Tuftelin-interacting protein 11 (tfip11) in Danio rerio

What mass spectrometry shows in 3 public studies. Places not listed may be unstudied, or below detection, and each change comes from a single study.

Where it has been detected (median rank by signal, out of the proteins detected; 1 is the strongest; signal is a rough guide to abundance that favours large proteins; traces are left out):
- embryo: no. 2900 of 7700 (1 study)
- larval trunk: no. 4100 of 6800 (1 study)
- PAC2 cells: no. 4000 of 6400 (1 study)